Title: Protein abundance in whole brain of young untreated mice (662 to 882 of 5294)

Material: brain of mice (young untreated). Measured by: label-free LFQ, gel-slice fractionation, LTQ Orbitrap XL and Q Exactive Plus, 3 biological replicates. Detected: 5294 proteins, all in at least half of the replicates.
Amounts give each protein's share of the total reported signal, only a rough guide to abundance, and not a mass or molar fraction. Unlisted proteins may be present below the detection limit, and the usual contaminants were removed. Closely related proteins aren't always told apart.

Abl interactor 1 (Abi1) [Q8CBW3]: 0.02%; Monofunctional C1-tetrahydrofolate synthase, mitochondrial (Mthfd1l) [Q3V3R1]: 0.019%; Ubiquitin-conjugating enzyme E2 L3 (Ube2l3) [P68037]: 0.019%; E3 ubiquitin-protein ligase UBR4 (Ubr4) [A2AN08]: 0.019%; Protein tweety homolog 1 (Ttyh1) [Q9D3A9]: 0.019%; NADH dehydrogenase [ubiquinone] iron-sulfur protein 3, mitochondrial (Ndufs3) [Q9DCT2]: 0.019%; NADH dehydrogenase [ubiquinone] 1 alpha subcomplex subunit 9, mitochondrial (Ndufa9) [Q9DC69]: 0.019%; Vesicle-associated membrane protein-associated protein B (Vapb) [Q9QY76]: 0.019%; Small ribosomal subunit protein uS9 (Rps16) [P14131]: 0.019%; Propionyl-CoA carboxylase alpha chain, mitochondrial (Pcca) [Q91ZA3]: 0.019%; Vigilin (Hdlbp) [Q8VDJ3]: 0.019%; CB1 cannabinoid receptor-interacting protein 1 (Cnrip1) [Q5M8N0]: 0.019%.
Disks large homolog 4 (Dlg4) [Q62108]: 0.019%; Serine hydrolase BPHL (Bphl) [Q8R164]: 0.019%; NADH dehydrogenase [ubiquinone] 1 alpha subcomplex subunit 12 (Ndufa12) [Q7TMF3]: 0.019%; NADP-dependent malic enzyme, mitochondrial (Me3) [Q8BMF3]: 0.019%; Galectin-related protein (Lgalsl) [Q8VED9]: 0.018%; 26S proteasome non-ATPase regulatory subunit 11 (Psmd11) [Q8BG32]: 0.018%; Dual specificity protein phosphatase 3 (Dusp3) [Q9D7X3]: 0.018%; Phosphatidylinositol-3-phosphatase SAC1 (Sacm1l) [Q9EP69]: 0.018%; Pregnancy zone protein (Pzp) [Q61838]: 0.018%; Sorting nexin-12 (Snx12) [O70493]: 0.018%; Small ribosomal subunit protein RACK1 (Rack1) [P68040]: 0.018%; Haloacid dehalogenase-like hydrolase domain-containing protein 2 (Hdhd2) [Q3UGR5]: 0.018%.
Secretory carrier-associated membrane protein 5 (Scamp5) [Q9JKD3]: 0.018%; Proteasome subunit alpha type-5 (Psma5) [Q9Z2U1]: 0.018%; Ubiquilin-2 (Ubqln2) [Q9QZM0]: 0.018%; Sodium-driven chloride bicarbonate exchanger (Slc4a10) [Q5DTL9]: 0.018%; Glyoxylate reductase/hydroxypyruvate reductase (Grhpr) [Q91Z53]: 0.018%; Glutamate receptor 2 (Gria2) [P23819]: 0.018%; Coatomer subunit alpha (Copa) [Q8CIE6]: 0.018%; NADH dehydrogenase [ubiquinone] flavoprotein 1, mitochondrial (Ndufv1) [Q91YT0]: 0.018%; Heterogeneous nuclear ribonucleoprotein U (Hnrnpu) [Q8VEK3]: 0.018%; Arf-GAP with GTPase, ANK repeat and PH domain-containing protein 2 (Agap2) [Q3UHD9]: 0.018%; Intercellular adhesion molecule 5 (Icam5) [Q60625]: 0.018%; GTP-binding protein Di-Ras2 (Diras2) [Q5PR73]: 0.018%.
GMP synthase [glutamine-hydrolyzing] (Gmps) [Q3THK7]: 0.018%; Small ribosomal subunit protein eS19 (Rps19) [Q9CZX8]: 0.018%; Synaptosomal-associated protein 47 (Snap47) [Q8R570]: 0.017%; Neurexin-1 (Nrxn1) [Q9CS84]: 0.017%; Heat shock-related 70 kDa protein 2 (Hspa2) [P17156]: 0.017%; STE20-like serine/threonine-protein kinase (Slk) [O54988]: 0.017%; 26S proteasome regulatory subunit 7 (Psmc2) [P46471]: 0.017%; Mitochondrial import receptor subunit TOM70 (Tomm70) [Q9CZW5]: 0.017%; Contactin-associated protein-like 2 (Cntnap2) [Q9CPW0]: 0.017%; Striatin (Strn) [O55106]: 0.017%; Tryptophan--tRNA ligase, cytoplasmic (Wars1) [P32921]: 0.017%; Amyloid-beta precursor protein (App) [P12023]: 0.017%.
Small ribosomal subunit protein uS10 (Rps20) [P60867]: 0.017%; NADH dehydrogenase [ubiquinone] 1 beta subcomplex subunit 4 (Ndufb4) [Q9CQC7]: 0.017%; ADP-ribosylation factor-like protein 8A (Arl8a) [Q8VEH3]: 0.017%; Mitochondrial glutamate carrier 1 (Slc25a22) [Q9D6M3]: 0.017%; Calcyclin-binding protein (Cacybp) [Q9CXW3]: 0.017%; Proteasome subunit alpha type-3 (Psma3) [O70435]: 0.017%; Plastin-3 (Pls3) [Q99K51]: 0.017%; UDP-glucose:glycoprotein glucosyltransferase 1 (Uggt1) [Q6P5E4]: 0.017%; Adenosine 5'-monophosphoramidase HINT2 (Hint2) [Q9D0S9]: 0.017%; Neurofibromin (Nf1) [Q04690]: 0.017%; DCC-interacting protein 13-alpha (Appl1) [Q8K3H0]: 0.017%; Phosphatidate cytidylyltransferase 2 (Cds2) [Q99L43]: 0.017%.
Peptidyl-prolyl cis-trans isomerase NIMA-interacting 1 (Pin1) [Q9QUR7]: 0.016%; Contactin-associated protein 1 (Cntnap1) [O54991]: 0.016%; aldose reductase (Akr1b10) [G5E895]: 0.016%; GTP:AMP phosphotransferase AK3, mitochondrial (Ak3) [Q9WTP7]: 0.016%; D-beta-hydroxybutyrate dehydrogenase, mitochondrial (Bdh1) [Q80XN0]: 0.016%; Small ribosomal subunit protein uS3 (Rps3) [P62908]: 0.016%; Calmodulin regulator protein PCP4 (Pcp4) [P63054]: 0.016%; Alpha-soluble NSF attachment protein (Napa) [Q9DB05]: 0.016%; Phosphatase and actin regulator 1 (Phactr1) [Q2M3X8]: 0.016%; Hydroxyacylglutathione hydrolase, mitochondrial (Hagh) [Q99KB8]: 0.016%; Phosphoribosylformylglycinamidine synthase (Pfas) [Q5SUR0]: 0.016%; Tetratricopeptide repeat protein 7B (Ttc7b) [E9Q6P5]: 0.016%.
Sodium/calcium exchanger 1 (Slc8a1) [P70414]: 0.016%; Spectrin beta chain, erythrocytic (Sptb) [P15508]: 0.016%; Tripartite motif-containing protein 2 (Trim2) [Q9ESN6]: 0.016%; Glutamate decarboxylase 2 (Gad2) [P48320]: 0.016%; Ephexin-1 (Ngef) [Q8CHT1]: 0.016%; Activator of 90 kDa heat shock protein ATPase homolog 1 (Ahsa1) [Q8BK64]: 0.016%; AMP deaminase 2 (Ampd2) [Q9DBT5]: 0.016%; NADH-cytochrome b5 reductase 3 (Cyb5r3) [Q9DCN2]: 0.016%; 3-hydroxyisobutyrate dehydrogenase, mitochondrial (Hibadh) [Q99L13]: 0.016%; Serine/threonine-protein phosphatase PP1-alpha catalytic subunit (Ppp1ca) [P62137]: 0.016%; Exportin-7 (Xpo7) [Q9EPK7]: 0.016%; ATP synthase F(1) complex subunit delta, mitochondrial (Atp5f1d) [Q9D3D9]: 0.016%.
Staphylococcal nuclease domain-containing protein 1 (Snd1) [Q78PY7]: 0.016%; Coatomer subunit beta (Copb1) [Q9JIF7]: 0.016%; Cathepsin B (Ctsb) [P10605]: 0.016%; Intermembrane lipid transfer protein VPS13C (Vps13c) [Q8BX70]: 0.016%; Asparagine--tRNA ligase, cytoplasmic (Nars1) [Q8BP47]: 0.016%; Ran-specific GTPase-activating protein (Ranbp1) [P34022]: 0.016%; Ribose-phosphate pyrophosphokinase 1 (Prps1) [Q9D7G0]: 0.016%; Oligodendrocyte-myelin glycoprotein (Omg) [Q63912]: 0.016%; Sorting nexin-1 (Snx1) [Q9WV80]: 0.016%; COP9 signalosome complex subunit 4 (Cops4) [O88544]: 0.016%; Enoyl-CoA delta isomerase 1, mitochondrial (Eci1) [P42125]: 0.016%; Electron transfer flavoprotein-ubiquinone oxidoreductase, mitochondrial (Etfdh) [Q921G7]: 0.016%.
Rho guanine nucleotide exchange factor 7 (Arhgef7) [Q9ES28]: 0.016%; Glutamine--tRNA ligase (Qars1) [Q8BML9]: 0.016%; Tetraspanin-7 (Tspan7) [Q62283]: 0.016%; Hyaluronan and proteoglycan link protein 1 (Hapln1) [Q9QUP5]: 0.016%; Guanine nucleotide-binding protein subunit alpha-11 (Gna11) [P21278]: 0.016%; Metabotropic glycine receptor (Gpr158) [Q8C419]: 0.016%; NAD(P)H-hydrate epimerase (Naxe) [Q8K4Z3]: 0.016%; Astrocytic phosphoprotein PEA-15 (Pea15) [Q62048]: 0.015%; Programmed cell death protein 6 (Pdcd6) [P12815]: 0.015%; Disks large homolog 2 (Dlg2) [Q91XM9]: 0.015%; Epidermal growth factor receptor substrate 15-like 1 (Eps15l1) [Q60902]: 0.015%; NADPH--cytochrome P450 reductase (Por) [P37040]: 0.015%.
Calbindin (Calb1) [P12658]: 0.015%; NADP-dependent malic enzyme (Me1) [P06801]: 0.015%; Heat shock 70 kDa protein 1A (Hspa1a/Hspa1b) [Q61696]: 0.015%; Coronin-1C (Coro1c) [Q9WUM4]: 0.015%; S-phase kinase-associated protein 1 (Skp1) [Q9WTX5]: 0.015%; NADH dehydrogenase [ubiquinone] 1 alpha subcomplex subunit 6 (Ndufa6) [Q9CQZ5]: 0.015%; Guanine nucleotide-binding protein G(I)/G(S)/G(O) subunit gamma-2 (Gng2) [P63213]: 0.015%; WD repeat-containing protein 47 (Wdr47) [Q8CGF6]: 0.015%; Prohibitin-2 (Phb2) [O35129]: 0.015%; Metabotropic glutamate receptor 3 (Grm3) [Q9QYS2]: 0.015%; Neural cell adhesion molecule L1-like protein (Chl1) [P70232]: 0.015%; Receptor-type tyrosine-protein phosphatase delta (Ptprd) [Q64487]: 0.015%.
Clathrin light chain B (Cltb) [Q6IRU5]: 0.015%; EPM2A-interacting protein 1 (Epm2aip1) [Q8VEH5]: 0.015%; ATP synthase F(0) complex subunit j, mitochondrial (Atp5mj) [P56379]: 0.015%; Kinesin-like protein KIF2A (Kif2a) [P28740]: 0.015%; Endophilin-B2 (Sh3glb2) [Q8R3V5]: 0.015%; Microtubule-associated protein RP/EB family member 1 (Mapre1) [Q61166]: 0.015%; Mitochondrial fission 1 protein (Fis1) [Q9CQ92]: 0.015%; Synaptic vesicle membrane protein VAT-1 homolog-like (Vat1l) [Q80TB8]: 0.015%; Vacuolar protein sorting-associated protein 51 homolog (Vps51) [Q3UVL4]: 0.015%; 5-oxoprolinase (Oplah) [Q8K010]: 0.015%; Nucleoside diphosphate kinase A (Nme1) [P15532]: 0.015%; Glucose-6-phosphate 1-dehydrogenase X (G6pdx) [Q00612]: 0.015%.
Probable ATP-dependent RNA helicase DDX5 (Ddx5) [Q61656]: 0.015%; Phospholipid transfer protein C2CD2L (C2cd2l) [Q80X80]: 0.015%; Cysteine-rich protein 2 (Crip2) [Q9DCT8]: 0.015%; NADH dehydrogenase [ubiquinone] iron-sulfur protein 2, mitochondrial (Ndufs2) [Q91WD5]: 0.015%; Very long-chain specific acyl-CoA dehydrogenase, mitochondrial (Acadvl) [P50544]: 0.015%; Prohibitin 1 (Phb1) [P67778]: 0.015%; ATP synthase peripheral stalk subunit F6, mitochondrial (Atp5pf) [P97450]: 0.015%; Nucleosome assembly protein 1-like 1 (Nap1l1) [P28656]: 0.015%; Monoglyceride lipase (Mgll) [O35678]: 0.015%; Guanine nucleotide-binding protein subunit beta-5 (Gnb5) [P62881]: 0.015%; NSFL1 cofactor p47 (Nsfl1c) [Q9CZ44]: 0.015%; Aspartyl aminopeptidase (Dnpep) [Q9Z2W0]: 0.015%.
Serine/threonine-protein phosphatase 2A activator (Ptpa) [P58389]: 0.015%; Ras-specific guanine nucleotide-releasing factor 2 (Rasgrf2) [P70392]: 0.015%; Actin-related protein 2/3 complex subunit 5 (Arpc5) [Q9CPW4]: 0.014%; Eukaryotic translation initiation factor 4 gamma 3 (Eif4g3) [Q80XI3]: 0.014%; Ubiquitin carboxyl-terminal hydrolase isozyme L3 (Uchl3/Uchl4) [Q9JKB1]: 0.014%; Cytoplasmic FMR1-interacting protein 1 (Cyfip1) [Q7TMB8]: 0.014%; Methionine--tRNA ligase, cytoplasmic (Mars1) [Q68FL6]: 0.014%; Tyrosine-protein phosphatase non-receptor type 23 (Ptpn23) [Q6PB44]: 0.014%; Succinate dehydrogenase [ubiquinone] iron-sulfur subunit, mitochondrial (Sdhb) [Q9CQA3]: 0.014%; Regulator of nonsense transcripts 1 (Upf1) [Q9EPU0]: 0.014%; Neuromodulin (Gap43) [P06837]: 0.014%; Ras-related protein Rap-2a (Rap2a) [Q80ZJ1]: 0.014%.
Aldehyde dehydrogenase 1A1 (Aldh1a1) [P24549]: 0.014%; Leucine-rich repeat-containing protein 47 (Lrrc47) [Q505F5]: 0.014%; Calcineurin subunit B type 1 (Ppp3r1) [Q63810]: 0.014%; Inactive phospholipase C-like protein 1 (Plcl1) [Q3USB7]: 0.014%; S-formylglutathione hydrolase (Esd) [Q9R0P3]: 0.014%; Sodium-dependent neutral amino acid transporter SLC6A17 (Slc6a17) [Q8BJI1]: 0.014%; Toll-interacting protein (Tollip) [Q9QZ06]: 0.014%; Transportin-2 (Tnpo2) [Q99LG2]: 0.014%; Vesicle-trafficking protein SEC22b (Sec22b) [O08547]: 0.014%; Small ribosomal subunit protein uS2 (Rpsa) [P14206]: 0.014%; Xaa-Pro aminopeptidase 1 (Xpnpep1) [Q6P1B1]: 0.014%; Syndetin (Vps50) [Q8CI71]: 0.014%.
PRA1 family protein 3 (Arl6ip5) [Q8R5J9]: 0.014%; Dystonin (Dst) [Q91ZU6]: 0.014%; Calcium/calmodulin-dependent protein kinase type II subunit delta (Camk2d) [Q6PHZ2]: 0.014%; Small ribosomal subunit protein eS25 (Rps25) [P62852]: 0.014%; Sorting nexin-3 (Snx3) [O70492]: 0.014%; cAMP and cAMP-inhibited cGMP 3',5'-cyclic phosphodiesterase 10A (Pde10a) [Q8CA95]: 0.014%; Protein rogdi homolog (Rogdi) [Q3TDK6]: 0.014%; Large ribosomal subunit protein uL30 (Rpl7) [P14148]: 0.014%; Ras-related protein Ral-A (Rala) [P63321]: 0.014%; 5'-nucleotidase domain-containing protein 3 (Nt5dc3) [Q3UHB1]: 0.014%; Transforming protein RhoA (Rhoa) [Q9QUI0]: 0.014%; 6-phosphogluconolactonase (Pgls) [Q9CQ60]: 0.014%.
Regulator of G-protein signaling 7 (Rgs7) [O54829]: 0.014%; Proteasome subunit beta type-6 (Psmb6) [Q60692]: 0.014%; cAMP-dependent protein kinase type II-alpha regulatory subunit (Prkar2a) [P12367]: 0.014%; Hepatocyte growth factor-regulated tyrosine kinase substrate (Hgs) [Q99LI8]: 0.014%; Large ribosomal subunit protein eL13 (Rpl13) [P47963]: 0.014%; Large ribosomal subunit protein uL4 (Rpl4) [Q9D8E6]: 0.014%; Cytochrome b5 (Cyb5a) [P56395]: 0.014%; 26S proteasome regulatory subunit 4 (Psmc1) [P62192]: 0.014%; Myosin-11 (Myh11) [O08638]: 0.014%; Cytoplasmic dynein 1 intermediate chain 1 (Dync1i1) [O88485]: 0.014%; Protein EFR3 homolog B (Efr3b) [Q6ZQ18]: 0.014%; Cystatin-C (Cst3) [P21460]: 0.014%.
Kinesin light chain 1 (Klc1) [O88447]: 0.014%; Mitogen-activated protein kinase 3 (Mapk3) [Q63844]: 0.014%; Microtubule-associated protein RP/EB family member 2 (Mapre2) [Q8R001]: 0.014%; Acidic leucine-rich nuclear phosphoprotein 32 family member A (Anp32a) [O35381]: 0.014%; Abl interactor 2 (Abi2) [P62484]: 0.013%; Dynactin subunit 3 (Dctn3) [Q9Z0Y1]: 0.013%; Acetyl-CoA carboxylase 1 (Acaca) [Q5SWU9]: 0.013%; Acylphosphatase-1 (Acyp1) [P56376]: 0.013%; Sorting nexin-2 (Snx2) [Q9CWK8]: 0.013%; Proteasome subunit beta type-3 (Psmb3) [Q9R1P1]: 0.013%; Tubulin beta-6 chain (Tubb6) [Q922F4]: 0.013%; Importin-9 (Ipo9) [Q91YE6]: 0.013%.
Large ribosomal subunit protein uL18 (Rpl5) [P47962]: 0.013%; Cell cycle and apoptosis regulator protein 2 (Ccar2) [Q8VDP4]: 0.013%; Transcription intermediary factor 1-beta (Trim28) [Q62318]: 0.013%; Argininosuccinate synthase (Ass1) [P16460]: 0.013%; Cofilin-2 (Cfl2) [P45591]: 0.013%; Tubulin beta-2B chain (Tubb2b) [Q9CWF2]: 0.013%; AP-3 complex subunit mu-2 (Ap3m2) [Q8R2R9]: 0.013%; Large ribosomal subunit protein eL6 (Rpl6) [P47911]: 0.013%; Large ribosomal subunit protein eL18 (Rpl18) [P35980]: 0.013%; Cysteine and histidine-rich domain-containing protein 1 (Chordc1) [Q9D1P4]: 0.013%; BDNF/NT-3 growth factors receptor (Ntrk2) [P15209]: 0.013%; Protein O-GlcNAcase (Oga) [Q9EQQ9]: 0.013%.
Elongation factor 1-delta (Eef1d) [P57776]: 0.013%; Nuclear transport factor 2 (Nutf2) [P61971]: 0.013%; Aminopeptidase B (Rnpep) [Q8VCT3]: 0.013%; Hsc70-interacting protein (St13) [Q99L47]: 0.013%; Diphosphoinositol polyphosphate phosphohydrolase 1 (Nudt3) [Q9JI46]: 0.013%.